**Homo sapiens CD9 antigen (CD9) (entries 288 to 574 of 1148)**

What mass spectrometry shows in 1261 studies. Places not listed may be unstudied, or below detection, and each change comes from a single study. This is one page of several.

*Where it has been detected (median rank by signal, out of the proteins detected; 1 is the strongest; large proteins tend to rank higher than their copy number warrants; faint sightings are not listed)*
* Panc-1 cells; no. 1200 of 6600 (5 studies, 1100 to 1900)
* vertebra; no. 1100 of 5700 (1 study)
* DKFZ-BT40 cells; no. 1100 of 5600 (1 study)
* glioblastoma stem cells; no. 830 of 2900 (2 studies, 630 to 1000)
* low-grade serous ovarian carcinoma cell lines; no. 1100 of 5500 (1 study)
* MDA-MB-468 cells; no. 1200 of 5600 (5 studies, 720 to 1900)
* dentate gyrus; no. 1100 of 4900 (1 study)
* hippocampal graft (Homo sapiens with Mus musculus); no. 1400 of 7600 (1 study)
* NALM-6 cells; no. 1400 of 8100 (1 study)
* HaCaT cells; no. 890 of 3200 (8 studies, middle half 300 to 1200)
* cancer-associated fibroblasts; no. 1300 of 6700 (2 studies, 390 to 2200)
* SQ20B cells; no. 900 of 3200 (1 study)
* HCT116 cells; no. 1200 of 5400 (32 studies, middle half 810 to 1700)
* SNU-387 cells; no. 1300 of 6300 (2 studies)
* H4 cells; no. 1100 of 5100 (1 study)
* H4 neuroglioma cells; no. 940 of 3500 (1 study)
* dental pulp; no. 470 of 870 (1 study)
* SCC61 cells; no. 920 of 3300 (1 study)
* HFE145 cells; no. 790 of 2400 (1 study)
* HFF-1 cells; no. 1100 of 4700 (4 studies, 470 to 1700)
* HMC3 cells; no. 1500 of 8100 (2 studies, 1100 to 1800)
* H292 cells; no. 670 of 1700 (1 study)
* RPE1 cells; no. 1100 of 4600 (3 studies, 840 to 1400)
* pancreatic tumor stroma; no. 720 of 1900 (1 study)
* pancreatic duct-like organoids; no. 1100 of 4200 (1 study)
* BE(2)-C cells; no. 1200 of 5400 (2 studies, 980 to 1400)
* U251 cells; no. 1200 of 5400 (3 studies, 970 to 1400)
* COR-L24 cells; no. 1500 of 8500 (1 study)
* sonicate fluid; no. 880 of 2700 (1 study)
* VM-Cub-1 cells; no. 820 of 2400 (1 study)
* luminal progenitor cells; no. 1300 of 5800 (1 study)
* breast; no. 1100 of 4200 (4 studies, 880 to 1700)
* subcutaneous adipose tissue; no. 950 of 3100 (4 studies, 820 to 1800)
* skeletal muscle myotubes; no. 1000 of 3600 (1 study)
* ERα-CALUX cells; no. 1200 of 4700 (1 study)
* synovial fibroblasts; no. 1100 of 4100 (2 studies, 910 to 1300)
* jejunal enterocytes; no. 1400 of 6200 (1 study)
* embryo; no. 600 of 1200 (1 study)
* cultured cancer cells; no. 1600 of 8300 (1 study)
* pancreatic cancer cells; no. 1500 of 7000 (2 studies, 870 to 2100)
* Caco-2 cells; no. 1200 of 4900 (6 studies, 510 to 1800)
* left atrium; no. 1300 of 5300 (1 study)
* MDA-MB-231 cells; no. 1200 of 4700 (31 studies, middle half 880 to 1800)
* retina; no. 1100 of 4100 (2 studies, 820 to 1400)
* H1944 cells; no. 910 of 2700 (1 study)
* DKFZ-BT66 cells; no. 1300 of 5700 (1 study)
* Hs 578T cells; no. 1400 of 5800 (1 study)
* glioblastoma primary cells; no. 1000 of 3200 (1 study)
* MIA PaCa-2 cells; no. 1300 of 5100 (13 studies, middle half 960 to 1600)
* sperm; no. 1200 of 4000 (7 studies, 170 to 1700)
* liver spheroids; no. 1400 of 5900 (1 study)
* oral squamous cell carcinoma; no. 1200 of 4600 (1 study)
* gingiva; no. 690 of 1400 (1 study)
* QBI-293 cells; no. 1500 of 7000 (1 study)
* CHLA-266 cells; no. 970 of 2700 (1 study)
* 22Rv1 cells; no. 1400 of 5600 (6 studies, 800 to 3800)
* SW1990 cells; no. 1600 of 7000 (1 study)
* OE33 cells; no. 1300 of 4600 (2 studies, 1000 to 1500)
* trophectoderm-like cells; no. 1700 of 8600 (1 study)
* SEM cells; no. 1700 of 8100 (1 study)
* aortic smooth muscle cells; no. 1400 of 5300 (1 study)
* RERF-LC-KJ cells; no. 1100 of 3300 (1 study)
* pancreatic cancer cell lines; no. 1100 of 3500 (1 study)
* MelJuSo cells; no. 1400 of 5000 (2 studies, 1100 to 1600)
* hepatocyte spheroids; no. 1100 of 3400 (2 studies, 880 to 1300)
* NCI-H1975 cells; no. 1400 of 5500 (2 studies, 1200 to 1600)
* interventricular septum; no. 1400 of 5400 (1 study)
* myotubes; no. 1300 of 4800 (1 study)
* epidermis; no. 910 of 2300 (3 studies, 210 to 1500)
* bronchial epithelial cells (Homo sapiens with Severe acute respiratory syndrome coronavirus 2); no. 1400 of 5400 (1 study)
* lymph node; no. 870 of 2000 (1 study)
* A549 cells (Homo sapiens with Severe acute respiratory syndrome coronavirus 2); no. 1400 of 5500 (2 studies, 1300 to 1600)
* maternal-fetal contact region; no. 680 of 1200 (1 study)
* dermal microvascular endothelial cells; no. 1600 of 6700 (2 studies, 1300 to 1900)
* HFFF2 cells (Homo sapiens with Human betaherpesvirus 5); no. 1600 of 6800 (1 study)
* iPSC-derived endothelial cells; no. 1600 of 6700 (1 study)
* cancer cell lines; no. 1600 of 6600 (1 study)
* H460 cells; no. 1100 of 3000 (1 study)
* leukocytes; no. 590 of 880 (1 study)
* OKF6/TERT1 cells; no. 1300 of 4100 (1 study)
* dental plaque (microbial community with Homo sapiens); no. 990 of 2500 (1 study)
* BJ fibroblasts; no. 1000 of 2500 (1 study)
* bone marrow plasma cells; no. 1400 of 4900 (2 studies, 830 to 2000)
* choroid plexus organoids; no. 1600 of 6300 (1 study)
* fibroblasts; no. 1700 of 6800 (5 studies, 1500 to 3400)
* tumor pericytes; no. 1500 of 5600 (1 study)
* MDA-MB-415 cells; no. 1300 of 4000 (1 study)
* 1321N1 cells; no. 2100 of 11000 (1 study)
* prostate tumor xenograft; no. 790 of 1500 (1 study)
* SW1463 cells; no. 1900 of 8600 (1 study)
* LGG275 astrocytoma cells; no. 1500 of 5300 (1 study)
* kidney; no. 1100 of 3200 (7 studies, 460 to 3800)
* kidney tubular epithelial cells; no. 2000 of 9200 (1 study)
* HPDE cells; no. 1000 of 2500 (1 study)
* astrocytes (Homo sapiens with Human immunodeficiency virus 1 with Severe acute respiratory syndrome coronavirus 2); no. 1500 of 5600 (1 study)
* CuFi-5 cells; no. 1200 of 3700 (1 study)
* A549-hACE2 cells; no. 1700 of 6700 (1 study)
* A549-hACE2 cells (Homo sapiens with Severe acute respiratory syndrome coronavirus 2); no. 1700 of 6700 (1 study)
* germinal vesicle oocytes; no. 1600 of 6000 (1 study)
* endothelial cells; no. 1100 of 2700 (2 studies, 400 to 1700)
* bronchial epithelial cells (Homo sapiens with Severe acute respiratory syndrome-related coronavirus); no. 1500 of 5400 (1 study)
* cytotrophoblast progenitor cells; no. 1100 of 2900 (1 study)
* MCF7 and T47D cells; no. 1800 of 7400 (1 study)
* OE19 cells; no. 1200 of 3200 (1 study)
* SK-MEL-28 cells; no. 1700 of 7000 (2 studies, 1700 to 1800)
* SNU-C5 cells (Homo sapiens with Escherichia coli); no. 2000 of 9100 (1 study)
* bladder cancer cell lines; no. 1500 of 4900 (1 study)
* myocardium; no. 1100 of 2800 (1 study)
* pelvis; no. 1500 of 5400 (1 study)
* A549 cells (Homo sapiens with Influenza A virus); no. 1800 of 7100 (4 studies, 1300 to 2300)
* PC-3 cells; no. 1500 of 5200 (9 studies, middle half 1300 to 1800)
* intracellular in epithelial cells (Pseudomonas aeruginosa with Homo sapiens); no. 1400 of 4200 (1 study)
* Panc 10.05 cells; no. 1600 of 5500 (1 study)
* lung tumor; no. 1500 of 4700 (5 studies, 500 to 2500)
* adipose-derived stem cells; no. 1200 of 3100 (1 study)
* N/TERT keratinocytes; no. 1500 of 4700 (1 study)
* HFFF-TERT fibroblasts (Homo sapiens with human cytomegalovirus); no. 1600 of 5800 (1 study)
* SiHa cells (Homo sapiens with Human papillomavirus type 16); no. 1400 of 3900 (1 study)
* DU145 cells; no. 1700 of 6200 (2 studies, 1600 to 1800)
* SNU-C5 cells; no. 1900 of 8000 (1 study)
* KGN cells; no. 1400 of 4100 (3 studies, 1100 to 1500)
* uterine fluid; no. 1100 of 2400 (1 study)
* EA.hy926 cells; no. 1900 of 7900 (2 studies, 900 to 3000)
* Calu-3 cells; no. 1900 of 7400 (2 studies, 1100 to 2700)
* RS4;11 cells; no. 1700 of 5800 (1 study)
* mature scar; no. 830 of 1400 (1 study)
* MRC-5 cells; no. 1300 of 3500 (1 study)
* macrophages; no. 1300 of 3600 (2 studies, 1300 to 1400)
* RPTEC/TERT1 cells; no. 1300 of 3300 (2 studies, 1000 to 1600)
* pancreatic tumor epithelium; no. 1300 of 3200 (1 study)
* internal thoracic artery endothelial cells; no. 1200 of 3000 (1 study)
* astrocytes (Homo sapiens with Severe acute respiratory syndrome coronavirus 2); no. 1700 of 5600 (1 study)
* triple-negative breast cancer cells; no. 1100 of 2300 (1 study)
* AsPC-1 cells; no. 1400 of 4000 (3 studies, 900 to 1600)
* A549 cells; no. 1800 of 6300 (25 studies, middle half 1200 to 2100)
* breast tumor; no. 1300 of 3200 (5 studies, 990 to 2700)
* exocrine pancreas; no. 1700 of 5800 (2 studies, 1600 to 1900)
* THP-1 macrophages (Homo sapiens with Vaccinia virus); no. 1900 of 7200 (1 study)
* HPAF-II cells; no. 1200 of 2700 (3 studies, 650 to 1800)
* T47D cells; no. 1600 of 4700 (4 studies, 560 to 3900)
* BxPC-3 cells; no. 1300 of 3300 (3 studies, 1100 to 1300)
* SUM159PT cells; no. 1800 of 6400 (2 studies, 780 to 2900)
* mesenchymal stem cells; no. 1600 of 4800 (4 studies, 1200 to 3300)
* dermal fibroblasts; no. 1700 of 5700 (7 studies, 600 to 3600)
* peripheral blood leukemia cells; no. 1700 of 5600 (3 studies, 1500 to 2100)
* NCI-H1650 cells; no. 1300 of 3300 (1 study)
* BT12 cells; no. 1100 of 2400 (1 study)
* Tig120 fibroblasts; no. 1400 of 3500 (1 study)
* monocyte-derived dendritic cells; no. 1100 of 2100 (1 study)
* podocytes; no. 1200 of 2700 (2 studies, 1000 to 1400)
* DAOY cells; no. 1800 of 5900 (2 studies, 1100 to 2600)
* induced pluripotent stem cells; no. 2000 of 7300 (13 studies, middle half 1400 to 2700)
* fibroblasts (Homo sapiens with human cytomegalovirus); no. 1900 of 6600 (1 study)
* RKO cells; no. 1700 of 5200 (9 studies, middle half 1500 to 2400)
* Caco-2 cells (Homo sapiens with Severe acute respiratory syndrome coronavirus 2); no. 1700 of 5100 (4 studies, 1100 to 2900)
* H226 cells; no. 1300 of 3100 (1 study)
* menstrual blood-derived mesenchymal stem cells; no. 860 of 1300 (1 study)
* UM-UC-3 cells; no. 1600 of 4100 (2 studies, 1500 to 1600)
* intermediate monocytes; no. 1600 of 4100 (1 study)
* urothelial tumor cells; no. 1500 of 3700 (1 study)
* BT-474 cells; no. 1900 of 6100 (3 studies, 500 to 2800)
* CD8+ T cell clones; no. 1300 of 2800 (1 study)
* glomeruli; no. 1600 of 4000 (2 studies, 1200 to 2000)
* heart; no. 1700 of 4300 (2 studies, 1300 to 2000)
* skin fibroblasts; no. 1600 of 4100 (7 studies, 1200 to 2000)
* liver; no. 1800 of 4900 (13 studies, middle half 1300 to 2300)
* pleura; no. 1900 of 5500 (1 study)
* OVCAR-8 cells; no. 2000 of 6300 (2 studies, 1400 to 2600)
* HFFF-TERT fibroblasts (Homo sapiens with Vaccinia virus); no. 2100 of 6900 (2 studies, 1100 to 3100)
* blood neutrophils; no. 1600 of 4000 (3 studies, 1200 to 2700)
* cultured adipocytes; no. 2000 of 6000 (1 study)
* embryonic stem cells; no. 2200 of 7200 (5 studies, 510 to 4500)
* bile; no. 1100 of 2000 (2 studies, 1100 to 1200)
* MDA-MB-231-LM2 cells; no. 1900 of 5600 (1 study)
* dental pulp stem cells; no. 1700 of 4400 (1 study)
* melanoma; no. 2200 of 7300 (3 studies, 1000 to 3200)
* visceral adipose tissue; no. 1100 of 1900 (2 studies, 1100 to 1200)
* bone marrow stromal stem cells; no. 1600 of 3700 (1 study)
* Caki-2 cells; no. 1500 of 3300 (1 study)
* GP2d cells; no. 2000 of 6200 (1 study)
* occipital artery; no. 1700 of 4200 (1 study)
* neuroblastoma cells; no. 1600 of 3800 (1 study)
* granulosa cells; no. 1800 of 4600 (2 studies, 1700 to 1800)
* A1847 cells; no. 1700 of 4400 (1 study)
* A549-ACE2 cells (Homo sapiens with Severe acute respiratory syndrome-related coronavirus); no. 2000 of 5700 (1 study)
* NCI-H292 cells; no. 1200 of 2000 (1 study)
* exocrine pancreas parenchyma; no. 1300 of 2500 (1 study)
* bone marrow mesenchymal progenitor cells; no. 1500 of 3500 (1 study)
* skeletal muscle; no. 1400 of 2700 (8 studies, middle half 980 to 2000)
* HEK293 cells; no. 2200 of 6700 (30 studies, middle half 1700 to 2900)
* C-28/I2 cells; no. 1600 of 3800 (1 study)
* JHOC-5 cells; no. 2200 of 6900 (2 studies, 1800 to 2600)
* embryoid bodies; no. 1800 of 4700 (1 study)
* mitral valve; no. 1500 of 3000 (1 study)
* pancreatic ductal adenocarcinoma xenograft (Homo sapiens with Mus musculus); no. 1400 of 2800 (1 study)
* Calu-3 cells (Homo sapiens with Severe acute respiratory syndrome coronavirus 2); no. 2300 of 7400 (4 studies, 1400 to 4000)
* small airway; no. 1400 of 2600 (1 study)
* A431/CCKBR cells; no. 1600 of 3500 (1 study)
* NCI-H660 cells; no. 2600 of 9500 (1 study)
* pancreas; no. 2100 of 6200 (3 studies, 1500 to 2600)
* HFF-1 cells (Homo sapiens with Human betaherpesvirus 5); no. 1900 of 5100 (1 study)
* 1411H cells; no. 1200 of 2100 (1 study)
* ileum; no. 1600 of 3500 (1 study)
* MOLT-4 cells; no. 2100 of 6100 (1 study)
* HEK293A cells; no. 1800 of 4400 (1 study)
* MKL-1 cells (Homo sapiens with Merkel cell polyomavirus); no. 1700 of 3900 (1 study)
* HFFF-TERT fibroblasts; no. 2300 of 6900 (2 studies, 1300 to 3200)
* SKOV3-IP1 cells; no. 2200 of 6300 (1 study)
* pancreatic stroma; no. 1200 of 2000 (1 study)
* HT-29 cells; no. 2300 of 7100 (6 studies, 460 to 3600)
* fibroblasts (Homo sapiens with Human betaherpesvirus 5); no. 2300 of 6900 (1 study)
* right atrium; no. 2000 of 5200 (2 studies, 1200 to 2800)
* monocytes; no. 1500 of 2900 (2 studies, 1100 to 1900)
* epithelium overlying fibroblastic foci; no. 1400 of 2500 (1 study)
* retinal pigment epithelium; no. 2400 of 7100 (1 study)
* thyroid gland; no. 1800 of 4100 (2 studies, 1300 to 2300)
* SaOS-2 cells; no. 2100 of 5400 (2 studies, 2000 to 2200)
* CFPAC-1 cells; no. 1300 of 2100 (1 study)
* HEL cells; no. 2100 of 5500 (1 study)
* rectal cancer; no. 1800 of 4000 (1 study)
* A375 cells; no. 2300 of 6000 (12 studies, middle half 1400 to 3000)
* pancreatic islets; no. 2000 of 4700 (3 studies, 1300 to 2200)
* cardiac fibroblasts; no. 1400 of 2400 (1 study)
* kidney tubulointerstitium; no. 2400 of 6800 (1 study)
* placental villi (Homo sapiens with Zika virus); no. 1700 of 3200 (1 study)
* heart left ventricle; no. 2400 of 6800 (2 studies, 1500 to 3300)
* lung adenocarcinoma cells; no. 2500 of 7100 (2 studies, 1400 to 3600)
* left atrial appendage; no. 1400 of 2200 (1 study)
* BJ-5ta cells; no. 2400 of 6400 (1 study)
* pericytes (Homo sapiens with Human immunodeficiency virus 1 with Severe acute respiratory syndrome coronavirus 2); no. 2400 of 6500 (1 study)
* cardiac microtissue; no. 1700 of 3300 (1 study)
* H9 embryonic stem cells; no. 2000 of 4600 (1 study)
* gingival crevicular fluid (Homo sapiens with microbial community); no. 1500 of 2500 (1 study)
* placental villi; no. 1700 of 3200 (1 study)
* pericytes; no. 2500 of 6500 (1 study)
* temporal artery; no. 2000 of 4200 (1 study)
* differentiated neural progenitor cells; no. 2400 of 5900 (1 study)
* T cells; no. 2200 of 5100 (3 studies, 390 to 2500)
* AML blasts; no. 2400 of 5800 (2 studies, 1800 to 2900)
* left ventricle; no. 2200 of 5000 (5 studies, 1600 to 3500)
* iris; no. 1600 of 2800 (1 study)
* SK-N-BE(2) cells; no. 2600 of 6800 (2 studies, 980 to 4100)
* HEK293 Flp-In cells; no. 2900 of 8400 (1 study)
* cerebral organoids; no. 2600 of 6800 (5 studies, 1400 to 4600)
* bone marrow mesenchymal stromal cells; no. 2200 of 4800 (2 studies, 860 to 3500)
* RH36 cells; no. 2000 of 4300 (1 study)
* 2-cell embryo; no. 2500 of 6100 (1 study)
* SGBS preadipocytes; no. 1600 of 2600 (1 study)
* MKN cells; no. 1500 of 2200 (1 study)
* sensorimotor cortex; no. 1800 of 3200 (1 study)
* NLF cells; no. 1900 of 3600 (1 study)
* BEAS-2B cells; no. 2300 of 5100 (2 studies, 240 to 4400)
* breast cell lines; no. 1600 of 2300 (1 study)
* olfactory neuroepithelial cells; no. 1700 of 2900 (1 study)
* iPSC-derived retinal pigment epithelium; no. 2800 of 7600 (1 study)
* BT-549 cells; no. 2800 of 7200 (2 studies, 1500 to 4000)
* bone marrow stromal cells; no. 1700 of 2800 (2 studies, 640 to 2800)
* 293T cells; no. 2800 of 7600 (1 study)
* pericytes (Homo sapiens with Severe acute respiratory syndrome coronavirus 2); no. 2600 of 6500 (1 study)
* T-REx-293 cells; no. 2800 of 7100 (2 studies, 2100 to 3400)
* myospheres; no. 1600 of 2500 (1 study)
* 293T cells (Homo sapiens with Severe acute respiratory syndrome coronavirus 2); no. 2900 of 7600 (1 study)
* astrocytes; no. 2300 of 4800 (2 studies, 1900 to 2700)
* trophectoderm stem cells; no. 1800 of 3000 (1 study)
* IGROV1 cells; no. 2400 of 5200 (1 study)
* HCCLM3 cells; no. 2600 of 5800 (1 study)
* A549 cells (Homo sapiens with Human adenovirus C serotype 5); no. 2500 of 5600 (1 study)
* urothelial tumoroids; no. 2100 of 3800 (1 study)
* CD4+CCR6+ T cells; no. 2400 of 5000 (1 study)
* Caki-1 cells; no. 2000 of 3400 (1 study)
* 143B cells; no. 2300 of 4500 (1 study)
* ARPE-19 cells; no. 2800 of 6600 (2 studies, 2200 to 3400)
* testis; no. 2600 of 5700 (1 study)
* peripheral blood AML blasts; no. 2600 of 5500 (1 study)
* renal proximal tubular epithelial cells; no. 2800 of 6400 (1 study)
* BeWo b30 cells; no. 2200 of 4000 (1 study)
* HAP1 cells; no. 2900 of 7100 (10 studies, middle half 2300 to 3800)
* renal proximal tubular epithelial cells (Homo sapiens with BK polyomavirus); no. 2800 of 6400 (1 study)
* A549-ACE2 cells; no. 2700 of 5700 (3 studies, 2000 to 3400)
* brown adipocytes; no. 2000 of 3100 (1 study)
* ChiPS4 cells; no. 2200 of 3900 (1 study)
* kidney organoids; no. 2400 of 4200 (1 study)
* Huh7 cells; no. 3100 of 7500 (6 studies, 920 to 4200)
* iPSC-derived cardioids; no. 2500 of 4600 (1 study)
* SK-OV-3 cells; no. 2500 of 4900 (2 studies, 2300 to 2700)
* A549 cells (Homo sapiens with Influenza B virus); no. 2700 of 5300 (1 study)
* cervical squamous cell carcinoma cells; no. 2900 of 6300 (1 study)